== Proliferating cell nuclear antigen 2 (PCNA2), Plasmodium falciparum ==

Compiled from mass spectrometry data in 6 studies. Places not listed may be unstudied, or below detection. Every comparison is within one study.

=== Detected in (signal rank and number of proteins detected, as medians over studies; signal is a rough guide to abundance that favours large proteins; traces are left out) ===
stage V gametocytes; rank 91 of 2300 (1 study)
ookinetes; rank 110 of 1400 (1 study)
cultured cells; rank 560 of 3800 (2 studies, 370 to 740)
gametocytes; rank 690 of 3300 (2 studies, 99 to 1300)
asexual blood stage (Plasmodium falciparum with Homo sapiens); rank 1400 of 5900 (1 study)